**Early phosphosite changes in human MIA PaCa-2 pancreatic cancer spheroids after 6 h of ARS-1620**

MIA PaCa-2 pancreatic cancer cells carry the KRAS G12C mutation. ARS-1620 is a covalent inhibitor that binds the switch-II pocket of GDP-bound KRAS G12C, preventing its reactivation. Spheroids in ultra-low-adherence culture were exposed to 3.3 µM ARS-1620 or DMSO for 6 hours. Phosphopeptides were enriched by IMAC for label-free quantification.

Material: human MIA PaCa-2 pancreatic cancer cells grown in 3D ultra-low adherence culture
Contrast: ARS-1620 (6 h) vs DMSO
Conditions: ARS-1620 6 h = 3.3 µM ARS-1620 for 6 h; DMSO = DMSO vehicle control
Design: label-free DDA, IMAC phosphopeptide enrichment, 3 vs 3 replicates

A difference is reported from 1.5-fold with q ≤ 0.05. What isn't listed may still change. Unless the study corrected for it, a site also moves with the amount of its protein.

Of 5027 phosphorylation sites compared, none was higher and 3 lower in “ARS-1620 6 h” than in “DMSO”.

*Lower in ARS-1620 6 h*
SRRM2 S704 and/or S706 [Q9UQ35]; 15×, 3/3 agree
AHNAK S135 [Q09666]; 7.7×, 3/3 agree
TPR S2155 [P12270]; 6.5×, 3/3 agree

The few sites that fall at this early time lie on large scaffold proteins: the splicing cofactor SRRM2, the nuclear pore basket protein TPR and the giant membrane-associated protein AHNAK.